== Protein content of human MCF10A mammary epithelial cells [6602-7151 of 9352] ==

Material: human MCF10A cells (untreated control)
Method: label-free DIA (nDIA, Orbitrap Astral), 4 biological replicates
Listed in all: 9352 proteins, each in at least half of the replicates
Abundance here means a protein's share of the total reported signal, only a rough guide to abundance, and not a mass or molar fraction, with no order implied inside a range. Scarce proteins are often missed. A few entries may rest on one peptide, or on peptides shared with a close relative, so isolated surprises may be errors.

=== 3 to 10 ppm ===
A2ML1 – Alpha-2-macroglobulin-like protein 1
ABCA2 – ATP-binding cassette sub-family A member 2
ABCC10 – ATP-binding cassette sub-family C member 10
ABCC11 – ATP-binding cassette sub-family C member 11
ABTB2 – Ankyrin repeat and BTB/POZ domain-containing protein 2
ACAP1 – Arf-GAP with coiled-coil, ANK repeat and PH domain-containing protein 1
ACD – Adrenocortical dysplasia protein homolog
ACP3 – Prostatic acid phosphatase
ACSL5 – Long-chain-fatty-acid--CoA ligase 5
ACTR8 – Actin-related protein 8
ADAMTS16 – A disintegrin and metalloproteinase with thrombospondin motifs 16
ADAP2 – Arf-GAP with dual PH domain-containing protein 2
ADAT3 – Probable inactive tRNA-specific adenosine deaminase-like protein 3
ADCY3 – Adenylate cyclase type 3
AFG1L – AFG1-like ATPase
AIRIM – AFG2-interacting ribosome maturation factor
AKAP11 – A-kinase anchor protein 11
ALKBH2 – DNA oxidative demethylase ALKBH2
ALKBH3 – Alpha-ketoglutarate-dependent dioxygenase alkB homolog 3
AMBRA1 – Activating molecule in BECN1-regulated autophagy protein 1
AMOTL1 – Angiomotin-like protein 1
ANAPC15 – Anaphase-promoting complex subunit 15
ANGPTL4 – Angiopoietin-related protein 4
ANK1 – Ankyrin-1
ANTXR1 – Anthrax toxin receptor 1
ANTXR2 – Anthrax toxin receptor 2
AP3S2 – AP-3 complex subunit sigma-2
AP5Z1 – AP-5 complex subunit zeta-1
APC – Adenomatous polyposis coli protein
APEX2 – DNA-(apurinic or apyrimidinic site) endonuclease 2
ARAP2 – Arf-GAP with Rho-GAP domain, ANK repeat and PH domain-containing protein 2
ARHGAP21 – Rho GTPase-activating protein 21
ARHGAP26 – Rho GTPase-activating protein 26
ARNT – Aryl hydrocarbon receptor nuclear translocator
ARSB – Arylsulfatase B
AS3MT – Arsenite methyltransferase
ASAP3 – Arf-GAP with SH3 domain, ANK repeat and PH domain-containing protein 3
ASPM – Abnormal spindle-like microcephaly-associated protein
ATF7 – Cyclic AMP-dependent transcription factor ATF-7
ATG2A – Autophagy-related protein 2 homolog A
ATN1 – Atrophin-1
ATP9B – Probable phospholipid-transporting ATPase IIB
ATXN1L – Ataxin-1-like
B3GNT3 – N-acetyllactosaminide beta-1,3-N-acetylglucosaminyltransferase 3
B4GALT5 – Beta-1,4-galactosyltransferase 5
BACE2 – Beta-secretase 2
BCL2L12 – Bcl-2-like protein 12
BCL3 – B-cell lymphoma 3 protein
BICRA – BRD4-interacting chromatin-remodeling complex-associated protein
BMP2K – BMP-2-inducible protein kinase
BMPR2 – Bone morphogenetic protein receptor type-2
BOD1 – Biorientation of chromosomes in cell division protein 1
BRPF1 – Peregrin
BSCL2 – Seipin
BSN – Protein bassoon
C1orf43 – Protein C1orf43
C1orf50 – Uncharacterized protein C1orf50
C5orf24 – UPF0461 protein C5orf24
C6orf120 – UPF0669 protein C6orf120
CABIN1 – Calcineurin-binding protein cabin-1
CALML5 – Calmodulin-like protein 5
CAMK4 – Calcium/calmodulin-dependent protein kinase type IV
CARD10 – Caspase recruitment domain-containing protein 10
CARD6 – Caspase recruitment domain-containing protein 6
CBLB – E3 ubiquitin-protein ligase CBL-B
CCDC167 – Coiled-coil domain-containing protein 167
CCDC71L – Coiled-coil domain-containing protein 71L
CCDC88C – Protein Daple
CCNB2 – G2/mitotic-specific cyclin-B2
CCNC – Cyclin-C
CCND2 – G1/S-specific cyclin-D2
CDAN1 – Codanin-1
CDC20 – Cell division cycle protein 20 homolog
CDC25B – M-phase inducer phosphatase 2
CDC25C – M-phase inducer phosphatase 3
CDK5RAP2 – CDK5 regulatory subunit-associated protein 2
CDKN1A – Cyclin-dependent kinase inhibitor 1
CDR2L – Cerebellar degeneration-related protein 2-like
CEACAM1 – Cell adhesion molecule CEACAM1
CELF2 – CUGBP Elav-like family member 2
CEP128 – Centrosomal protein of 128 kDa
CEP152 – Centrosomal protein of 152 kDa
CGAS – Cyclic GMP-AMP synthase
CHCHD7 – Coiled-coil-helix-coiled-coil-helix domain-containing protein 7
CHEK2 – Serine/threonine-protein kinase Chk2
CHKB – Choline/ethanolamine kinase
CHST14 – Carbohydrate sulfotransferase 14
CISD3 – CDGSH iron-sulfur domain-containing protein 3, mitochondrial
CIZ1 – Cip1-interacting zinc finger protein
CLK2 – Dual specificity protein kinase CLK2
CLK3 – Dual specificity protein kinase CLK3
CMTR2 – Cap-specific mRNA (nucleoside-2'-O-)-methyltransferase 2
CNPY4 – Protein canopy homolog 4
COL4A2 – Collagen alpha-2(IV) chain
COMMD6 – COMM domain-containing protein 6
COMTD1 – Catechol O-methyltransferase domain-containing protein 1
CRIPT – Cysteine-rich PDZ-binding protein
CRTC2 – CREB-regulated transcription coactivator 2
CTDSPL – CTD small phosphatase-like protein
CTSS – Cathepsin S
CXXC5 – CXXC-type zinc finger protein 5
CYLD – Ubiquitin carboxyl-terminal hydrolase CYLD
CYP4V2 – Cytochrome P450 4V2
CYREN – Cell cycle regulator of non-homologous end joining
DAB2 – Disabled homolog 2
DAPP1 – Dual adapter for phosphotyrosine and 3-phosphotyrosine and 3-phosphoinositide
DAXX – Death domain-associated protein 6
DCAF10 – DDB1- and CUL4-associated factor 10
DDHD1 – Phospholipase DDHD1
DEGS1 – Sphingolipid delta(4)-desaturase DES1
DENND1A – DENN domain-containing protein 1A
DENND2B – DENN domain-containing protein 2B
DENND3 – DENN domain-containing protein 3
DENND6A – Protein DENND6A
DEPDC7 – DEP domain-containing protein 7
DHRS11 – Dehydrogenase/reductase SDR family member 11
DHX34 – Probable ATP-dependent RNA helicase DHX34
DIS3L – DIS3-like exonuclease 1
DMGDH – Dimethylglycine dehydrogenase, mitochondrial
DNAAF2 – Protein kintoun
DOCK11 – Dedicator of cytokinesis protein 11
DPP8 – Dipeptidyl peptidase 8
DSE – Dermatan-sulfate epimerase
DTNB – Dystrobrevin beta
DTWD1 – tRNA-uridine aminocarboxypropyltransferase 1
DYRK1B – Dual specificity tyrosine-phosphorylation-regulated kinase 1B
EAF1 – ELL-associated factor 1
ECE1 – Endothelin-converting enzyme 1
EEF1AKMT2 – EEF1A lysine methyltransferase 2
EEF1AKMT4 – EEF1A lysine methyltransferase 4
EEF2K – Eukaryotic elongation factor 2 kinase
EFEMP1 – EGF-containing fibulin-like extracellular matrix protein 1
EIF1AD – Probable RNA-binding protein EIF1AD
EIF4E3 – Eukaryotic translation initiation factor 4E type 3
ELK1 – ETS domain-containing protein Elk-1
EML1 – Echinoderm microtubule-associated protein-like 1
ENGASE – Cytosolic endo-beta-N-acetylglucosaminidase
ENTPD6 – Ectonucleoside triphosphate diphosphohydrolase 6
EPB41L4A – Band 4.1-like protein 4A
EPB41L4B – Band 4.1-like protein 4B
EPC2 – Enhancer of polycomb homolog 2
EPHX2 – Bifunctional epoxide hydrolase 2
EPN3 – Epsin-3
ERCC1 – DNA excision repair protein ERCC-1
ERCC4 – DNA repair endonuclease XPF
ERN1 – Serine/threonine-protein kinase/endoribonuclease IRE1
ERO1B – ERO1-like protein beta
ESS2 – Splicing factor ESS-2 homolog
ETNK1 – Ethanolamine kinase 1
EVA1A – Protein eva-1 homolog A
EXTL2 – Exostosin-like 2
EXTL3 – Exostosin-like 3
EZH2 – Histone-lysine N-methyltransferase EZH2
FAAP100 – Fanconi anemia core complex-associated protein 100
FAM111A – Serine protease FAM111A
FARP2 – FERM, ARHGEF and pleckstrin domain-containing protein 2
FBN2 – Fibrillin-2
FBP1 – Fructose-1,6-bisphosphatase 1
FBXO28 – F-box only protein 28
FBXO42 – F-box only protein 42
FEM1B – Protein fem-1 homolog B
FHIP1B – FHF complex subunit HOOK-interacting protein 1B
FNIP2 – Folliculin-interacting protein 2
FOXO3B – Forkhead box protein O3B
FPGS – Folylpolyglutamate synthase, mitochondrial
FRRS1 – Ferric-chelate reductase 1
FTL – Ferritin light chain
FYN – Tyrosine-protein kinase Fyn
GEMIN8 – Gem-associated protein 8
GEN1 – Flap endonuclease GEN homolog 1
GHDC – GH3 domain-containing protein
GIGYF1 – GRB10-interacting GYF protein 1
GINS1 – DNA replication complex GINS protein PSF1
GJB3 – Gap junction beta-3 protein
GJB5 – Gap junction beta-5 protein
GLB1L2 – Beta-galactosidase-1-like protein 2
GMEB1 – Glucocorticoid modulatory element-binding protein 1
GORAB – RAB6-interacting golgin
GPAM – Glycerol-3-phosphate acyltransferase 1, mitochondrial
GPAT3 – Glycerol-3-phosphate acyltransferase 3
GRAMD4 – GRAM domain-containing protein 4
GRIP1 – Glutamate receptor-interacting protein 1
GRK6 – G protein-coupled receptor kinase 6
GTF2H5 – General transcription factor IIH subunit 5
GTPBP3 – 5-taurinomethyluridine-[tRNA] synthase subunit GTPB3, mitochondrial
HABP4 – Intracellular hyaluronan-binding protein 4
HAUS2 – HAUS augmin-like complex subunit 2
HAUS3 – HAUS augmin-like complex subunit 3
HDAC4 – Histone deacetylase 4
HLA-E – HLA class I histocompatibility antigen, alpha chain E
HMGN4 – High mobility group nucleosome-binding domain-containing protein 4
HMGXB4 – HMG domain-containing protein 4
HSP90AA4P – Putative heat shock protein HSP 90-alpha A4
HSP90AB4P – Putative heat shock protein HSP 90-beta 4
HSPB6 – Heat shock protein beta-6
HSPBAP1 – HSPB1-associated protein 1
HUS1 – Checkpoint protein HUS1
IDNK – Probable gluconokinase
IFRD1 – Interferon-related developmental regulator 1
IFT172 – Intraflagellar transport protein 172 homolog
IFT20 – Intraflagellar transport protein 20 homolog
IFT56 – Intraflagellar transport protein 56
IL36G – Interleukin-36 gamma
ING2 – Inhibitor of growth protein 2
INPP5A – Inositol polyphosphate-5-phosphatase A
IP6K2 – Inositol hexakisphosphate kinase 2
IQGAP2 – Ras GTPase-activating-like protein IQGAP2
IQSEC1 – IQ motif and SEC7 domain-containing protein 1
IRAK1 – Interleukin-1 receptor-associated kinase 1
IRF2 – Interferon regulatory factor 2
IRX4 – Iroquois-class homeodomain protein IRX-4
ITGB8 – Integrin beta-8
ITPKB – Inositol-trisphosphate 3-kinase B
JADE1 – Protein Jade-1
JAM3 – Junctional adhesion molecule C
JMJD7 – Bifunctional peptidase and (3S)-lysyl hydroxylase JMJD7
JPH2 – Junctophilin-2
KAT6A – Histone acetyltransferase KAT6A
KATNAL1 – Katanin p60 ATPase-containing subunit A-like 1
KBTBD2 – Kelch repeat and BTB domain-containing protein 2
KCNMA1 – Calcium-activated potassium channel subunit alpha-1
KCTD14 – BTB/POZ domain-containing protein KCTD14
KCTD5 – BTB/POZ domain-containing protein KCTD5
KDM2B – Lysine-specific demethylase 2B
KDM3A – Lysine-specific demethylase 3A
KDM5B – Lysine-specific demethylase 5B
KDM6A – Lysine-specific demethylase 6A
KIAA0586 – Protein TALPID3
KIN – DNA/RNA-binding protein KIN17
KITLG – Kit ligand
KLF3 – Krueppel-like factor 3
KLHL22 – Kelch-like protein 22
KMT2C – Histone-lysine N-methyltransferase 2C
KRT2 – Keratin, type II cytoskeletal 2 epidermal
L1CAM – Neural cell adhesion molecule L1
L3MBTL3 – Lethal(3)malignant brain tumor-like protein 3
LENG9 – Leukocyte receptor cluster member 9
LIN54 – Protein lin-54 homolog
LOXL2 – Lysyl oxidase homolog 2
LPIN2 – Phosphatidate phosphatase LPIN2
LRIF1 – Ligand-dependent nuclear receptor-interacting factor 1
LRP10 – Low-density lipoprotein receptor-related protein 10
LRRC20 – Leucine-rich repeat-containing protein 20
LRRC45 – Leucine-rich repeat-containing protein 45
LTBP1 – Latent-transforming growth factor beta-binding protein 1
LY75 – Lymphocyte antigen 75
LYSMD1 – LysM and putative peptidoglycan-binding domain-containing protein 1
LYST – Lysosomal-trafficking regulator
LZTR1 – Leucine-zipper-like transcriptional regulator 1
LZTS2 – Leucine zipper putative tumor suppressor 2
MAD2L1BP – MAD2L1-binding protein
MADD – MAP kinase-activating death domain protein
MAGED1 – Melanoma-associated antigen D1
MAP3K6 – Mitogen-activated protein kinase kinase kinase 6
MAPK7 – Mitogen-activated protein kinase 7
MARCHF6 – E3 ubiquitin-protein ligase MARCHF6
MASTL – Serine/threonine-protein kinase greatwall
MBD3 – Methyl-CpG-binding domain protein 3
MBIP – MAP3K12-binding inhibitory protein 1
MED22 – Mediator of RNA polymerase II transcription subunit 22
MED27 – Mediator of RNA polymerase II transcription subunit 27
MED28 – Mediator of RNA polymerase II transcription subunit 28
MED31 – Mediator of RNA polymerase II transcription subunit 31
METTL8 – tRNA N(3)-cytidine methyltransferase METTL8, mitochondrial
MIB1 – E3 ubiquitin-protein ligase MIB1
MICOS10 – MICOS complex subunit MIC10
MID1 – E3 ubiquitin-protein ligase Midline-1
MID1IP1 – Mid1-interacting protein 1
MIEF1 – Mitochondrial dynamics protein MIEF1
MINDY1 – Ubiquitin carboxyl-terminal hydrolase MINDY-1
MIS12 – Protein MIS12 homolog
MITD1 – MIT domain-containing protein 1
MMP24 – Matrix metalloproteinase-24
MMP28 – Matrix metalloproteinase-28
MON1A – Vacuolar fusion protein MON1 homolog A
MPDZ – Multiple PDZ domain protein
MRM2 – rRNA methyltransferase 2, mitochondrial
MSANTD2 – Myb/SANT-like DNA-binding domain-containing protein 2
MSL1 – Male-specific lethal 1 homolog
MT-ND6 – NADH-ubiquinone oxidoreductase chain 6
MT2A – Metallothionein-2
MTFR1 – Mitochondrial fission regulator 1
MTMR10 – Myotubularin-related protein 10
MTMR3 – Phosphatidylinositol-3,5-bisphosphate 3-phosphatase MTMR3
MTSS1 – Protein MTSS 1
MUC16 – Mucin-16
MYBPC3 – Myosin-binding protein C, cardiac-type
MYC – Myc proto-oncogene protein
MYH11 – Myosin-11
MYORG – Myogenesis-regulating glycosidase
MYSM1 – Deubiquitinase MYSM1
NADK – NAD kinase
NAGLU – Alpha-N-acetylglucosaminidase
NARF – Nuclear prelamin A recognition factor
NAV2 – Neuron navigator 2
NCAPH2 – Condensin-2 complex subunit H2
NCBP2AS2 – Protein NCBP2AS2
NEMP1 – Nuclear envelope integral membrane protein 1
NFIL3 – Nuclear factor interleukin-3-regulated protein
NFXL1 – NF-X1-type zinc finger protein NFXL1
NME6 – Nucleoside diphosphate kinase 6
NOPCHAP1 – NOP protein chaperone 1
NPAT – Protein NPAT
NRP1 – Neuropilin-1
NSD2 – Histone-lysine N-methyltransferase NSD2
NUS1 – Dehydrodolichyl diphosphate synthase complex subunit NUS1
NUSAP1 – Nucleolar and spindle-associated protein 1
OAS1 – 2'-5'-oligoadenylate synthase 1
OCC1 – Overexpressed in colon carcinoma 1 protein
OGFOD3 – 2-oxoglutarate and iron-dependent oxygenase domain-containing protein 3
OGFRL1 – Opioid growth factor receptor-like protein 1
OPHN1 – Oligophrenin-1
OSMR – Oncostatin-M-specific receptor subunit beta
OTUB2 – Ubiquitin thioesterase OTUB2
OXLD1 – Oxidoreductase-like domain-containing protein 1
PAAT – ATPase PAAT
PABIR1 – PPP2R1A-PPP2R2A-interacting phosphatase regulator 1
PAN2 – PAN2-PAN3 deadenylation complex catalytic subunit PAN2
PAN3 – PAN2-PAN3 deadenylation complex subunit PAN3
PAPOLG – Poly(A) polymerase gamma
PARD6B – Partitioning defective 6 homolog beta
PATZ1 – POZ-, AT hook-, and zinc finger-containing protein 1
PAXIP1 – PAX-interacting protein 1
PCDH7 – Protocadherin-7
PCNX3 – Pecanex-like protein 3
PDIK1L – Serine/threonine-protein kinase PDIK1L
PEX13 – Peroxisomal membrane protein PEX13
PGPEP1 – Pyroglutamyl-peptidase 1
PHF10 – PHD finger protein 10
PHLDA1 – Pleckstrin homology-like domain family A member 1
PHLDA2 – Pleckstrin homology-like domain family A member 2
PHYH – Phytanoyl-CoA dioxygenase, peroxisomal
PIGB – GPI alpha-1,2-mannosyltransferase 3
PIGN – GPI ethanolamine phosphate transferase 1
PLA2G15 – Lysosomal phospholipase A and acyltransferase
PLAU – Urokinase-type plasminogen activator
PLCG2 – 1-phosphatidylinositol 4,5-bisphosphate phosphodiesterase gamma-2
PLEKHB2 – Pleckstrin homology domain-containing family B member 2
PLEKHO2 – Pleckstrin homology domain-containing family O member 2
PMM1 – Phosphomannomutase 1
PMS1 – PMS1 protein homolog 1
PNLIPRP3 – Pancreatic lipase-related protein 3
POLA2 – DNA polymerase alpha subunit B
POLI – DNA polymerase iota
PPP1R37 – Protein phosphatase 1 regulatory subunit 37
PRADC1 – Protease-associated domain-containing protein 1
PRDM2 – PR domain zinc finger protein 2
PRELID1 – PRELI domain-containing protein 1, mitochondrial
PRKCE – Protein kinase C epsilon type
PRPF40B – Pre-mRNA-processing factor 40 homolog B
PRR14 – Proline-rich protein 14
PSD3 – PH and SEC7 domain-containing protein 3
PSRC1 – Proline/serine-rich coiled-coil protein 1
PTPN22 – Tyrosine-protein phosphatase non-receptor type 22
PXMP4 – Peroxisomal membrane protein 4
RAB17 – Ras-related protein Rab-17
RAB20 – Ras-related protein Rab-20
RAB2B – Ras-related protein Rab-2B
RAD9A – Cell cycle checkpoint control protein RAD9A
RANBP6 – Ran-binding protein 6
RASA3 – Ras GTPase-activating protein 3
RAVER2 – Ribonucleoprotein PTB-binding 2
RBM23 – Probable RNA-binding protein 23
RBP1 – Retinol-binding protein 1
RECQL5 – ATP-dependent DNA helicase Q5
REEP6 – Receptor expression-enhancing protein 6
RELB – Transcription factor RelB
RETREG2 – Reticulophagy regulator 2
RGL2 – Ral guanine nucleotide dissociation stimulator-like 2
RHBDD1 – Rhomboid-related protein 4
RHBDF2 – Inactive rhomboid protein 2
RHOB – Rho-related GTP-binding protein RhoB
RHOD – Rho-related GTP-binding protein RhoD
RIPK4 – Receptor-interacting serine/threonine-protein kinase 4
RIPOR1 – Rho family-interacting cell polarization regulator 1
RLIG1 – RNA ligase 1
RNF113A – E3 ubiquitin-protein ligase RNF113A
RNF13 – E3 ubiquitin-protein ligase RNF13
RNF149 – E3 ubiquitin-protein ligase RNF149
RNF169 – E3 ubiquitin-protein ligase RNF169
RNF5 – E3 ubiquitin-protein ligase RNF5
ROGDI – Protein rogdi homolog
ROMO1 – Reactive oxygen species modulator 1
ROR1 – Inactive tyrosine-protein kinase transmembrane receptor ROR1
RPS6KA5 – Ribosomal protein S6 kinase alpha-5
RRAGA – Ras-related GTP-binding protein A
RSBN1 – Lysine-specific demethylase 9
RWDD3 – RWD domain-containing protein 3
S100A7 – Protein S100-A7
SAA2 – Serum amyloid A-2 protein
SAV1 – Protein salvador homolog 1
SBF2 – Myotubularin-related protein 13
SCAMP4 – Secretory carrier-associated membrane protein 4
SCAP – Sterol regulatory element-binding protein cleavage-activating protein
SENP1 – Sentrin-specific protease 1
SENP8 – Sentrin-specific protease 8
SERPINE2 – Glia-derived nexin
SESN2 – Sestrin-2
SFXN2 – Sideroflexin-2
SGMS1 – Phosphatidylcholine:ceramide cholinephosphotransferase 1
SH2B1 – SH2B adapter protein 1
SH2D3A – SH2 domain-containing protein 3A
SH3BP2 – SH3 domain-binding protein 2
SH3RF2 – E3 ubiquitin-protein ligase SH3RF2
SH3TC1 – SH3 domain and tetratricopeptide repeat-containing protein 1
SHROOM2 – Protein Shroom2
SIDT2 – SID1 transmembrane family member 2
SIK1B – Putative serine/threonine-protein kinase SIK1B
SINHCAF – SIN3-HDAC complex-associated factor
SIRPB1 – Signal-regulatory protein beta-1
SIRT1 – NAD-dependent protein deacetylase sirtuin-1
SIRT6 – NAD-dependent protein deacylase sirtuin-6
SKA3 – Spindle and kinetochore-associated protein 3
SKI – Ski oncogene
SLC12A6 – Solute carrier family 12 member 6
SLC23A2 – Solute carrier family 23 member 2
SLC25A35 – Solute carrier family 25 member 35
SLC25A36 – Solute carrier family 25 member 36
SLC25A46 – Mitochondrial outer membrane protein SLC25A46
SLC25A52 – Mitochondrial nicotinamide adenine dinucleotide transporter SLC25A52
SLC35A3 – UDP-N-acetylglucosamine transporter
SLC35B3 – Adenosine 3'-phospho 5'-phosphosulfate transporter 2
SLC37A3 – Sugar phosphate exchanger 3
SLC37A4 – Glucose-6-phosphate exchanger SLC37A4
SLC66A3 – Solute carrier family 66 member 3
SLC6A8 – Sodium- and chloride-dependent creatine transporter 1
SLC7A11 – Cystine/glutamate transporter
SLC9B2 – Sodium/hydrogen exchanger 9B2
SMARCD1 – SWI/SNF-related matrix-associated actin-dependent regulator of chromatin subfamily D member 1
SMG6 – Telomerase-binding protein EST1A
SMTN – Smoothelin
SNCB – Beta-synuclein
SORL1 – Sortilin-related receptor
SP1 – Transcription factor Sp1
SPICE1 – Spindle and centriole-associated protein 1
SPIRE1 – Protein spire homolog 1
SPRY4 – Protein sprouty homolog 4
SPRYD3 – SPRY domain-containing protein 3
SREBF2 – Sterol regulatory element-binding protein 2
ST3GAL4 – CMP-N-acetylneuraminate-beta-galactosamide-alpha-2,3-sialyltransferase 4
STARD10 – START domain-containing protein 10
STARD4 – StAR-related lipid transfer protein 4
STEAP1 – STEAP1 protein
STEAP2 – Metalloreductase STEAP2
SULF2 – Extracellular sulfatase Sulf-2
SUOX – Sulfite oxidase, mitochondrial
SUPT20H – Transcription factor SPT20 homolog
SUPT7L – STAGA complex 65 subunit gamma
SUSD5 – Sushi domain-containing protein 5
SYTL2 – Synaptotagmin-like protein 2
TAB3 – TGF-beta-activated kinase 1 and MAP3K7-binding protein 3
TADA2B – Transcriptional adapter 2-beta
TAF1L – Transcription initiation factor TFIID subunit 1-like
TAF5L – TAF5-like RNA polymerase II p300/CBP-associated factor-associated factor 65 kDa subunit 5L
TAF6 – Transcription initiation factor TFIID subunit 6
TAF6L – TAF6-like RNA polymerase II p300/CBP-associated factor-associated factor 65 kDa subunit 6L
TASP1 – Threonine aspartase 1
TBC1D14 – TBC1 domain family member 14
TCAF2 – TRPM8 channel-associated factor 2
TDG – G/T mismatch-specific thymine DNA glycosylase
TECPR2 – Tectonin beta-propeller repeat-containing protein 2
TENM3 – Teneurin-3
TEX13C – Testis-expressed protein 13C
TFAP2C – Transcription factor AP-2 gamma
TFEB – Transcription factor EB
TGFB1I1 – Transforming growth factor beta-1-induced transcript 1 protein
TGFBR2 – TGF-beta receptor type-2
THAP12 – 52 kDa repressor of the inhibitor of the protein kinase
THSD4 – Thrombospondin type-1 domain-containing protein 4
TM7SF3 – Transmembrane 7 superfamily member 3
TMCC3 – Transmembrane and coiled-coil domain protein 3
TMEM120A – Transmembrane protein 120A
TMEM168 – Transmembrane protein 168
TMEM186 – Transmembrane protein 186
TMEM238 – Transmembrane protein 238
TMEM38B – Trimeric intracellular cation channel type B
TMSB15B – Thymosin beta-15B
TMUB2 – Transmembrane and ubiquitin-like domain-containing protein 2
TNFRSF10A – Tumor necrosis factor receptor superfamily member 10A
TNFRSF10D – Tumor necrosis factor receptor superfamily member 10D
TOMM40L – Mitochondrial import receptor subunit TOM40B
TPST1 – Protein-tyrosine sulfotransferase 1
TRAF4 – TNF receptor-associated factor 4
TRIM2 – Tripartite motif-containing protein 2
TRIM27 – Zinc finger protein RFP
TRIM41 – E3 ubiquitin-protein ligase TRIM41
TSC1 – Hamartin
TSEN2 – tRNA-splicing endonuclease subunit Sen2
TSPAN3 – Tetraspanin-3
TTC39B – Tetratricopeptide repeat protein 39B
TTL – Tubulin--tyrosine ligase
TTPAL – Alpha-tocopherol transfer protein-like
TUBGCP5 – Gamma-tubulin complex component 5
TUT1 – Speckle targeted PIP5K1A-regulated poly(A) polymerase
TXNRD3 – Thioredoxin reductase 3
TYK2 – Non-receptor tyrosine-protein kinase TYK2
UBE2J1 – Ubiquitin-conjugating enzyme E2 J1
UBE3B – Ubiquitin-protein ligase E3B
UBL7 – Ubiquitin-like protein 7
UIMC1 – BRCA1-A complex subunit RAP80
UNC13B – Protein unc-13 homolog B
USP13 – Ubiquitin carboxyl-terminal hydrolase 13
USP20 – Ubiquitin carboxyl-terminal hydrolase 20
USP43 – Ubiquitin carboxyl-terminal hydrolase 43
USP46 – Ubiquitin carboxyl-terminal hydrolase 46
USP9Y – Ubiquitin carboxyl-terminal hydrolase 9Y
UTP23 – rRNA-processing protein UTP23 homolog
UXS1 – UDP-glucuronic acid decarboxylase 1
VAT1L – Synaptic vesicle membrane protein VAT-1 homolog-like
VDR – Vitamin D3 receptor
VEZT – Vezatin
VKORC1 – Vitamin K epoxide reductase complex subunit 1
VPS54 – Vacuolar protein sorting-associated protein 54
VRK3 – Serine/threonine-protein kinase VRK3
WASF1 – Actin-binding protein WASF1
WASHC2C – WASH complex subunit 2C
WDR19 – WD repeat-containing protein 19
WDR54 – WD repeat-containing protein 54
WDR5B – WD repeat-containing protein 5B
WDR73 – Integrator complex assembly factor WDR73
WLS – Protein wntless homolog
WNT5A – Protein Wnt-5a
WRAP53 – Telomerase Cajal body protein 1
XYLB – Xylulose kinase
YAF2 – YY1-associated factor 2
ZBTB11 – Zinc finger and BTB domain-containing protein 11
ZBTB40 – Zinc finger and BTB domain-containing protein 40
ZC3H12C – Probable ribonuclease ZC3H12C
ZCCHC17 – Zinc finger CCHC domain-containing protein 17
ZER1 – Protein zer-1 homolog
ZFYVE21 – Zinc finger FYVE domain-containing protein 21
ZHX3 – Zinc fingers and homeoboxes protein 3
ZMAT5 – Zinc finger matrin-type protein 5
ZMIZ1 – Zinc finger MIZ domain-containing protein 1
ZMYM3 – Zinc finger MYM-type protein 3
ZMYND11 – Zinc finger MYND domain-containing protein 11
ZNF24 – Zinc finger protein 24
ZNF292 – Zinc finger protein 292
ZNF414 – Zinc finger protein 414
ZNF512B – Zinc finger protein 512B
ZNF524 – Zinc finger protein 524
ZNF574 – Zinc finger protein 574
ZNF579 – Zinc finger protein 579
ZNF644 – Zinc finger protein 644
ZNF740 – Zinc finger protein 740
ZNF768 – Zinc finger protein 768
ZNF787 – Zinc finger protein 787
ZNF8 – Zinc finger protein 8
ZNF813 – Zinc finger protein 813
ZNG1C/ZNG1E – Zinc-regulated GTPase metalloprotein activator 1C